== Proteins in brain mitochondrial preparations from male Drosophila melanogaster on a control diet (1 to 339 of 2034) ==

Mitochondria were prepared from the brains of male fruit flies whose lineage was kept on a standard control diet. These flies are the reference group in a study asking whether a western-style, calorie-rich diet fed to earlier generations reprograms feeding behaviour and brain mitochondria in their descendants.

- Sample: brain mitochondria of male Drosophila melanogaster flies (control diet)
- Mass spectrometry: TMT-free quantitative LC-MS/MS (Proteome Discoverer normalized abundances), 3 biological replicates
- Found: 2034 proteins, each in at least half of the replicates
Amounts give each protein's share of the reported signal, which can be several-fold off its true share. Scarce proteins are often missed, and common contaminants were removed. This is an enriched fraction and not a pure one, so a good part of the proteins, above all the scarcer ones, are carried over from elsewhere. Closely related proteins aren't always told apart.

1. blw (ATP synthase subunit alpha, mitochondrial)	4.7%
2. betaTub56D (Tubulin beta-1 chain)	3.7%
3. ATPsynbeta (ATP synthase subunit beta)	3%
4. porin (Voltage-dependent anion-selective channel)	2%
5. alpha-Spec (Alpha spectrin, isoform C)	1.4%
6. Gs2 (Glutamine synthetase)	1.4%
7. mAcon1 (Aconitate hydratase, mitochondrial)	1.3%
8. sesB (ADP,ATP carrier protein)	1.2%
9. Adh (Alcohol dehydrogenase)	1.2%
10. Pyk (Pyruvate kinase)	1.1%
11. Mdh2 (Malate dehydrogenase)	1%
12. Obp44a (Odorant-binding protein 44a, isoform A)	0.99%
13. Eno (Enolase)	0.97%
14. alphaTub84B (Tubulin alpha-1 chain)	0.9%
15. beta-Spec (Spectrin beta chain)	0.87%
16. Hsc70-4 (Heat shock 70 kDa protein cognate 4)	0.79%
17. Cs1 (Probable citrate synthase, mitochondrial)	0.74%
18. P5CDh1 (Multifunctional fusion protein)	0.73%
19. futsch (Microtubule-associated protein futsch)	0.68%
20. His4 (Histone H4)	0.61%
21. Idh3a (Probable isocitrate dehydrogenase [NAD] subunit alpha, mitochondrial)	0.6%
22. Arr2 (Phosrestin-1)	0.6%
23. Gapdh2 (Glyceraldehyde-3-phosphate dehydrogenase 2)	0.59%
24. COX5A (Cytochrome c oxidase subunit 5A, mitochondrial)	0.59%
25. Cyp1 (Peptidyl-prolyl cis-trans isomerase)	0.59%
26. Hsp83 (Heat shock protein 83)	0.57%
27. His3.3A/His3.3B (Histone H3.3A)	0.57%
28. UQCR-C1 (Mitochondrial-processing peptidase subunit beta)	0.56%
29. Pgk (Phosphoglycerate kinase)	0.56%
30. comt (Vesicle-fusing ATPase 1)	0.55%
31. ATPsynO (ATP synthase subunit O, mitochondrial)	0.54%
32. Gabat ((S)-3-amino-2-methylpropionate transaminase)	0.53%
33. Vha26 (V-type proton ATPase subunit E)	0.52%
34. nrv3 (FI04632p)	0.51%
35. fabp (Fatty acid binding protein, isoform C)	0.51%
36. Vha55 (V-type proton ATPase subunit B)	0.51%
37. Gdi (Rab GDP dissociation inhibitor)	0.5%
38. Vha68-1 (V-type proton ATPase catalytic subunit A isoform 1)	0.48%
39. Rop (Protein ROP)	0.47%
40. Gad1 (Glutamate decarboxylase)	0.46%
41. tsr (Cofilin/actin-depolymerizing factor homolog)	0.45%
42. CRMP (dihydropyrimidinase)	0.43%
43. Tpi (Triosephosphate isomerase)	0.4%
44. eEF1alpha1 (Elongation factor 1-alpha 1)	0.39%
45. Pglym78 (Phosphoglycerate mutase)	0.39%
46. His2B (Histone H2B)	0.38%
47. ATPsyngamma (ATP synthase subunit gamma, mitochondrial)	0.38%
48. UQCR-C2 (AT02348p)	0.37%
49. anon-WO0153538.36 (Acetyl-CoA deacylase)	0.37%
50. Gbeta13F (Guanine nucleotide-binding protein subunit beta-1)	0.37%
51. igl (Igloo, isoform A)	0.36%
52. Pka-R2 (cAMP-dependent protein kinase type II regulatory subunit)	0.36%
53. chp (Chaoptin, isoform D)	0.35%
54. Glyp (Glycogen phosphorylase)	0.33%
55. Cyt-c-p (Cytochrome c-2)	0.33%
56. E3 (Dihydrolipoyl dehydrogenase)	0.33%
57. Alat (alanine transaminase)	0.32%
58. eEF2 (Eukaryotic translation elongation factor 2)	0.31%
59. ND-75 (NADH-ubiquinone oxidoreductase 75 kDa subunit, mitochondrial)	0.3%
60. Gs1 (Glutamine synthetase 1, mitochondrial)	0.3%
61. Ar1 (Aldo-keto reductase 1B)	0.3%
62. alphaSnap (Alpha-soluble NSF attachment protein)	0.3%
63. Q8MMD2 (Epidermal growth factor receptor pathway substrate clone 15, isoform B)	0.29%
64. ND-MLRQ (GEO09626p1)	0.29%
65. Dap160 (Dynamin associated protein 160, isoform D)	0.29%
66. Fkbp12 (Peptidyl-prolyl cis-trans isomerase Fkbp12)	0.28%
67. Gapdh1 (Glyceraldehyde-3-phosphate dehydrogenase 1)	0.28%
68. AP-2alpha (AP-2 complex subunit alpha)	0.28%
69. Got2 (Aspartate aminotransferase)	0.27%
70. Pdi (Protein disulfide-isomerase)	0.26%
71. Dmel\CG11267 (10 kDa heat shock protein, mitochondrial)	0.26%
72. Scsalpha1 (Succinate--CoA ligase [ADP/GDP-forming] subunit alpha, mitochondrial)	0.26%
73. FASN1 (3-hydroxyacyl-[acyl-carrier-protein] dehydratase)	0.26%
74. trol (Terribly reduced optic lobes, isoform AT)	0.26%
75. Lam (Lamin Dm0)	0.25%
76. awd (Nucleoside diphosphate kinase)	0.25%
77. alpha-KGDHC (Dihydrolipoyllysine-residue succinyltransferase component of 2-oxoglutarate dehydrogenase complex, mitochondrial)	0.24%
78. eEF1alpha2 (Elongation factor 1-alpha 2)	0.24%
79. ScsbetaA (Succinate--CoA ligase)	0.24%
80. bnb (Protein bangles and beads)	0.24%
81. Galphao (G protein alpha o subunit)	0.23%
82. Prx5 (Peroxiredoxin-5)	0.23%
83. Dmel\CG14812 (Late endosomal/lysosomal adaptor and MAPK and MTOR activator 5)	0.23%
84. Syt1 (Synaptotagmin 1)	0.22%
85. cpx (Complexin, isoform S)	0.22%
86. slgA (Proline dehydrogenase 1, mitochondrial)	0.22%
87. Hsp23 (Heat shock protein 23)	0.22%
88. Act5C (Actin-5C)	0.21%
89. Acaa (HL08109p)	0.21%
90. Sod1 (Superoxide dismutase [Cu-Zn])	0.21%
91. apolpp (Apolipophorins)	0.21%
92. Ssadh (Succinate-semialdehyde dehydrogenase)	0.21%
93. ATPCL (ATP-citrate synthase)	0.21%
94. Mdh1 (Malate dehydrogenase)	0.2%
95. Hsp60A (Heat shock protein 60A)	0.2%
96. ringer (Tubulin polymerization-promoting protein homolog)	0.2%
97. Syx1A (Syntaxin 1A, isoform B)	0.2%
98. Pdhb (Pyruvate dehydrogenase E1 component subunit beta, mitochondrial)	0.2%
99. Pdha (Pyruvate dehydrogenase E1 component subunit alpha)	0.2%
100. EndoA (Endophilin-A)	0.2%
101. Fum1 (Fumarate hydratase)	0.2%
102. ATPsynB (ATP synthase subunit b, mitochondrial)	0.2%
103. Aldh (Aldehyde dehydrogenase)	0.19%
104. Dmel\CG9512 (GH11762p)	0.19%
105. Idh3b (Isocitric dehydrogenase subunit beta)	0.19%
106. ATPsynCF6 (ATP synthase-coupling factor 6, mitochondrial)	0.19%
107. Tsf1 (Transferrin)	0.19%
108. SdhA (Succinate dehydrogenase [ubiquinone] flavoprotein subunit, mitochondrial)	0.19%
109. Hsc70-5 (Heat shock 70 kDa protein cognate 5)	0.19%
110. Prx2 (Peroxiredoxin 2)	0.18%
111. COX6B (Cytochrome c oxidase subunit)	0.18%
112. Idh (Isocitrate dehydrogenase)	0.18%
113. Arr1 (Phosrestin-2)	0.18%
114. Ank2 (Ankyrin 2, isoform U)	0.18%
115. Chc (Clathrin heavy chain)	0.18%
116. COX5B (Cytochrome c oxidase subunit 5B, isoform A)	0.17%
117. AP-1-2beta (AP complex subunit beta)	0.17%
118. Prm (Paramyosin, long form)	0.17%
119. Nrg (Neuroglian, isoform G)	0.17%
120. Gbeta76C (Guanine nucleotide-binding protein subunit beta-2)	0.17%
121. Act57B (Actin-57B)	0.17%
122. cora (Protein 4.1 homolog)	0.17%
123. COX4 (Cytochrome c oxidase subunit 4, isoform A)	0.16%
124. OtopLa (Otopetrin-like a, isoform A)	0.16%
125. Dmel\CG10098 (LD30995p)	0.16%
126. Chd64 (Transgelin)	0.16%
127. Hsc70-3 (Endoplasmic reticulum chaperone BiP)	0.16%
128. Mitofilin (MICOS complex subunit Mic60)	0.16%
129. Hsc70Cb (isoform G)	0.15%
130. SdhB (Succinate dehydrogenase [ubiquinone] iron-sulfur subunit, mitochondrial)	0.15%
131. Cat (Catalase)	0.15%
132. ERp60 (Protein disulfide-isomerase)	0.15%
133. cib (Ciboulot, isoform A)	0.15%
134. eEF1gamma (Elongation factor 1-gamma)	0.15%
135. Gpdh1 (Glycerol-3-phosphate dehydrogenase [NAD(+)], cytoplasmic)	0.15%
136. Pfk (ATP-dependent 6-phosphofructokinase)	0.15%
137. Gpo1 (Glycerol-3-phosphate dehydrogenase)	0.15%
138. ATPsyndelta (ATP synthase, delta subunit, isoform A)	0.15%
139. RpLP2 (Large ribosomal subunit protein P2)	0.15%
140. Ktl (GH08630p)	0.15%
141. pAbp (Polyadenylate-binding protein)	0.15%
142. Had1 (Beta hydroxy acid dehydrogenase 1, isoform A)	0.15%
143. chic (Profilin)	0.14%
144. AcCoAS (Acetyl-coenzyme A synthetase)	0.14%
145. capt (Adenylyl cyclase-associated protein)	0.14%
146. RFeSP (Cytochrome b-c1 complex subunit Rieske, mitochondrial)	0.14%
147. fax (Failed axon connections)	0.14%
148. Pgi (Glucose-6-phosphate isomerase)	0.14%
149. Vha44 (V-type proton ATPase subunit C)	0.14%
150. Pp2A-29B (Protein phosphatase PP2A regulatory subunit A)	0.14%
151. Bacc (Bacchus)	0.13%
152. RpS27A (Ubiquitin-ribosomal protein eS31 fusion protein)	0.13%
153. ATPsynD (ATP synthase subunit d, mitochondrial)	0.13%
154. zip (Zipper, isoform I)	0.13%
155. ATPsynE (ATP synthase subunit e, mitochondrial)	0.13%
156. Ace (Carboxylic ester hydrolase)	0.13%
157. sta (Small ribosomal subunit protein uS2)	0.13%
158. Pdh (Fat body protein 2)	0.13%
159. Uba1 (Ubiquitin-activating enzyme E1)	0.13%
160. muc (Dihydrolipoyllysine-residue acetyltransferase)	0.13%
161. Eaat1 (Amino acid transporter)	0.13%
162. Mtpalpha (Enoyl-CoA hydratase)	0.13%
163. norpA (1-phosphatidylinositol 4,5-bisphosphate phosphodiesterase)	0.12%
164. Dmel\CG6330 (GH09623p)	0.12%
165. RpS3 (Small ribosomal subunit protein uS3)	0.12%
166. scu (3-hydroxyacyl-CoA dehydrogenase type-2)	0.12%
167. gammaSnap1 (Gamma-soluble NSF attachment protein)	0.12%
168. veli (Protein lin-7 homolog)	0.12%
169. Tkt (transketolase)	0.12%
170. Phb2 (Prohibitin)	0.12%
171. Tm1 (Tropomyosin-1, isoforms 9A/A/B)	0.12%
172. ETFB (Electron transfer flavoprotein subunit beta)	0.12%
173. Idh3g (Isocitrate dehydrogenase (NAD(+)) 3 non-catalytic subunit gamma, isoform A)	0.12%
174. CG14762-RA (MIP14966p)	0.11%
175. mEFTu1 (Elongation factor Tu)	0.11%
176. RpS3A (Small ribosomal subunit protein eS1)	0.11%
177. Idgf4 (Chitinase-like protein Idgf4)	0.11%
178. 14-3-3zeta (14-3-3 protein zeta)	0.11%
179. nSyb (Neuronal synaptobrevin)	0.11%
180. Phb1 (Prohibitin 1)	0.11%
181. Dmel\CG6329 (Protein quiver)	0.11%
182. eIF4A (Eukaryotic initiation factor 4A)	0.11%
183. Rtnl1 (Reticulon-like protein)	0.11%
184. Dmel\CG9394 (RH02475p)	0.11%
185. Dmel\CG5355 (Post-proline cleaving enzyme)	0.11%
186. Tm2 (Tropomyosin-2)	0.11%
187. ChAT (Choline O-acetyltransferase)	0.11%
188. UQCR-14 (Cytochrome b-c1 complex subunit 7)	0.11%
189. ATPsynF (Putative ATP synthase subunit f, mitochondrial)	0.11%
190. TppII (Tripeptidyl-peptidase 2)	0.1%
191. Calr (Calreticulin)	0.1%
192. Trxr1 (Thioredoxin reductase 1, mitochondrial)	0.1%
193. Pka-C1 (cAMP-dependent protein kinase catalytic subunit 1)	0.1%
194. Nurf-38 (Inorganic pyrophosphatase)	0.1%
195. ND-51 (NADH dehydrogenase [ubiquinone] flavoprotein 1, mitochondrial)	0.1%
196. Psa (Puromycin-sensitive aminopeptidase)	0.1%
197. Ggamma30A (Guanine nucleotide-binding protein subunit gamma)	0.1%
198. RpS16 (Small ribosomal subunit protein uS9)	0.1%
199. RpS19a (Small ribosomal subunit protein eS19A)	0.1%
200. SERCA (Calcium-transporting ATPase sarcoplasmic/endoplasmic reticulum type)	0.099%
201. Rho1 (Ras-like GTP-binding protein Rho1)	0.099%
202. B52 (Serine-arginine protein 55)	0.099%
203. Dmel\CG1648 (Uncharacterized protein, isoform B)	0.098%
204. Dmel\CG2852 (Peptidyl-prolyl cis-trans isomerase)	0.097%
205. Tudor-SN (Staphylococcal nuclease domain-containing protein 1)	0.097%
206. Cyt-c1 (Cytochrome c1, isoform A)	0.097%
207. P32 (CG6459 protein)	0.097%
208. ps (RNA-binding protein Pasilla)	0.096%
209. Dmel\CG1943 (Microtubule-associated protein Jupiter)	0.096%
210. RpS17 (Small ribosomal subunit protein eS17)	0.095%
211. TM4SF (Tetraspanin)	0.094%
212. RpS2 (Small ribosomal subunit protein uS5)	0.093%
213. Hel25E (ATP-dependent RNA helicase WM6)	0.093%
214. Mcad (Medium-chain specific acyl-CoA dehydrogenase, mitochondrial)	0.092%
215. AP-2mu (Adaptor protein complex 2, mu subunit, isoform A)	0.092%
216. ATPsynG (ATP synthase subunit)	0.091%
217. Phgdh (GH03305p)	0.091%
218. Atat (Alpha-tubulin N-acetyltransferase 1)	0.09%
219. COX7A (Cytochrome c oxidase subunit 7A, isoform B)	0.09%
220. Vha36-1 (V-type proton ATPase subunit D 1)	0.089%
221. vib (MIP08680p)	0.089%
222. CG31149 (Uncharacterized protein, isoform H)	0.088%
223. CG13719 (Uncharacterized protein, isoform G)	0.087%
224. sgg (Protein kinase shaggy)	0.087%
225. Sod2 (Superoxide dismutase)	0.086%
226. RpL3 (Large ribosomal subunit protein uL3)	0.086%
227. CG11625 (Uncharacterized protein, isoform C)	0.086%
228. smt3 (Small ubiquitin-related modifier)	0.085%
229. RpS7 (Small ribosomal subunit protein eS7)	0.085%
230. Rack1 (Small ribosomal subunit protein RACK1)	0.084%
231. Hasp (Hig-anchoring scaffold protein, isoform G)	0.084%
232. APT1 (Uncharacterized protein, isoform E)	0.084%
233. CG17896 (Probable methylmalonate-semialdehyde/malonate-semialdehyde dehydrogenase [acylating], mitochondrial)	0.082%
234. hts (Hu li tai shao, isoform Q)	0.081%
235. RpL10 (Large ribosomal subunit protein uL16)	0.081%
236. lap (Like-AP180, isoform F)	0.081%
237. Prx2540-2 (Peroxiredoxin 2540-2)	0.081%
238. flr (Actin-interacting protein 1)	0.081%
239. Mtpbeta (acetyl-CoA C-acyltransferase)	0.08%
240. GH07925p (Short/branched chain specific acyl-CoA dehydrogenase, mitochondrial)	0.08%
241. Fer2LCH (Ferritin)	0.08%
242. brp (Bruchpilot, isoform J)	0.078%
243. GstD1 (Glutathione S-transferase D1)	0.078%
244. Men (Malic enzyme)	0.078%
245. tau (Microtubule-associated protein)	0.077%
246. RpLP1 (Large ribosomal subunit protein P1)	0.076%
247. Got1 (Aspartate transaminase)	0.076%
248. stnB (Protein stoned-B)	0.076%
249. Rbcn-3A (Rabconnectin-3A)	0.075%
250. RpL12 (60S ribosomal protein L12)	0.074%
251. Flo2 (Flotillin 2, isoform J)	0.074%
252. Mpcp2 (Phosphate carrier protein, mitochondrial)	0.073%
253. anon-EST:Posey161 (GEO07179p1)	0.073%
254. RpS13 (Small ribosomal subunit protein uS15)	0.073%
255. mtd (Mustard, isoform W)	0.073%
256. Ald1 (Fructose-bisphosphate aldolase)	0.072%
257. Rab3 (Ras-related protein Rab-3)	0.072%
258. Cndp2 (Carnosine dipeptidase 2, isoform A)	0.072%
259. Drp1 (Dynamin-1-like protein)	0.071%
260. RpLP0 (Large ribosomal subunit protein uL10)	0.07%
261. PHGPx (Glutathione peroxidase)	0.07%
262. CCT7 (T-complex protein 1 subunit eta)	0.07%
263. Dmel\CG4587 (Stolid, isoform H)	0.069%
264. Prps (Ribose-phosphate diphosphokinase)	0.068%
265. Rpt4 (Regulatory particle triple-A ATPase 4)	0.068%
266. RpS14b (Small ribosomal subunit protein uS11B)	0.068%
267. dlg1 (Discs large 1, isoform R)	0.068%
268. Pur-alpha (Purine-rich binding protein-alpha, isoform B)	0.068%
269. Bsg (Basigin, isoform G)	0.068%
270. AnxB9 (Annexin B9)	0.068%
271. Dmel\CG8993 (GEO01508p1)	0.068%
272. Fas2 (Fasciclin 2, isoform G)	0.067%
273. RpL28 (Large ribosomal subunit protein eL28)	0.066%
274. bdl (Protein borderless)	0.066%
275. Khc (Kinesin heavy chain)	0.066%
276. RpS8 (Small ribosomal subunit protein eS8)	0.066%
277. bic (Transcription factor BTF3)	0.065%
278. IA-2 (protein tyrosine phosphatase, isoform C)	0.065%
279. RpS11 (Small ribosomal subunit protein uS17)	0.065%
280. Synj (Phosphoinositide 5-phosphatase)	0.065%
281. Cmpk (UMP-CMP kinase)	0.065%
282. e (Beta-alanyl-bioamine nonribosomal peptide synthetase ebony)	0.064%
283. RpL5 (Large ribosomal subunit protein uL18)	0.064%
284. His2A (Histone H2A)	0.063%
285. Pep (Zinc finger protein on ecdysone puffs)	0.063%
286. Ggamma1 (Guanine nucleotide-binding protein subunit gamma-1)	0.063%
287. CT19744 (Uncharacterized protein, isoform B)	0.063%
288. Pu (GTP cyclohydrolase 1)	0.063%
289. BcDNA:RE33866 (ATP synthase F1 subunit epsilon)	0.062%
290. Gp93 (Heat shock protein 83)	0.062%
291. CCT3 (T-complex protein 1 subunit gamma)	0.062%
292. Tctp (Translationally-controlled tumor protein homolog)	0.061%
293. CCT2 (CCT-beta)	0.061%
294. Mlc2 (Myosin regulatory light chain 2)	0.061%
295. Mf (Mf5 protein)	0.061%
296. Cbp53E (Calbindin-32)	0.061%
297. EndoB (Endophilin-A)	0.061%
298. RpL4 (Large ribosomal subunit protein uL4)	0.061%
299. ND-B17 (Complex I-B17)	0.06%
300. RpS18 (Small ribosomal subunit protein uS13)	0.06%
301. Dmel\CG30122 (Uncharacterized protein, isoform C)	0.06%
302. ninaC (Neither inactivation nor afterpotential protein C)	0.06%
303. pnut (Protein peanut)	0.06%
304. VhaSFD (V-type proton ATPase subunit H)	0.06%
305. Ar5 (LD24679p)	0.059%
306. Dmel\CG1440 (Bleomycin hydrolase)	0.059%
307. Rbcn-3B (Rabconnectin-3B, isoform A)	0.059%
308. eEF1beta (Probable elongation factor 1-beta)	0.059%
309. Opa1 (Dynamin-like 120 kDa protein, form S1)	0.059%
310. Septin2 (Septin-2)	0.059%
311. ND-SGDH (Complex I-SGDH)	0.059%
312. Non2 (LD45195p)	0.059%
313. RpS4 (Small ribosomal subunit protein eS4)	0.058%
314. Rbp (RIM-binding protein, isoform F)	0.058%
315. Nlp (Nucleoplasmin-like protein)	0.058%
316. Rpn6 (26S proteasome non-ATPase regulatory subunit 11)	0.058%
317. BEST:GH11240 (5-aminoimidazole-4-carboxamide ribonucleotide formyltransferase)	0.058%
318. CNBP (CCHC-type zinc finger nucleic acid binding protein)	0.058%
319. ND-30 (NADH dehydrogenase [ubiquinone] iron-sulfur protein 3, mitochondrial)	0.058%
320. inaD (Inactivation-no-after-potential D protein)	0.058%
321. Obp99b (General odorant-binding protein 99b)	0.057%
322. ND-PDSW (NADH dehydrogenase [ubiquinone] 1 beta subcomplex subunit 10)	0.057%
323. RpS12 (Small ribosomal subunit protein eS12)	0.057%
324. Shmt (Serine hydroxymethyltransferase)	0.057%
325. Echs1 (Enoyl-CoA hydratase, short chain 1, isoform A)	0.056%
326. RpL27A (Large ribosomal subunit protein uL15)	0.056%
327. sun (Protein stunted)	0.056%
328. CCT6 (Chaperonin containing TCP1 subunit 6)	0.056%
329. RpL26 (GEO07453p1)	0.055%
330. Actn (Alpha-actinin, sarcomeric)	0.055%
331. Rpt3 (26S proteasome regulatory complex subunit p48A)	0.055%
332. Prosalpha7 (Proteasome subunit alpha type-3)	0.054%
333. HnRNP-K (Heterogeneous nuclear ribonucleoprotein K, isoform C)	0.053%
334. RpL30 (60S ribosomal protein L30)	0.053%
335. CCT8 (CCT-theta)	0.053%
336. Dip-B (Dipeptidase B, isoform A)	0.052%
337. lark (RNA-binding protein lark)	0.052%
338. RpS25 (Small ribosomal subunit protein eS25)	0.052%
339. UGP (UTP--glucose-1-phosphate uridylyltransferase)	0.052%

Mitochondrial proteins lead the list, including ATP synthase subunits alpha and beta, porin, aconitase, the ADP/ATP carrier and malate dehydrogenase. Tubulins, spectrins, glycolytic enzymes and histones are also abundant, so this is a crude mitochondrial fraction and not purified organelles. Phosrestin-1 (Arr2) is a photoreceptor protein, which suggests that some eye tissue was included.